gyrA (DNA gyrase subunit A), Rhizobium favelukesii [W6RCT8]

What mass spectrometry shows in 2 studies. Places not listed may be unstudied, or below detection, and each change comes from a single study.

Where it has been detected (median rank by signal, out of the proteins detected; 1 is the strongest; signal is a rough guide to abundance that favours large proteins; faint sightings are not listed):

- cultured cells [no. 400 of 3300 (1 study)]

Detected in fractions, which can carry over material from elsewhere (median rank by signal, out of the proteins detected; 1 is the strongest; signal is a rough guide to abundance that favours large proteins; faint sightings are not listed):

- cultured cells, membranes [no. 160 of 2800 (1 study)]
- cultured cells, cytosol [no. 280 of 1800 (1 study)]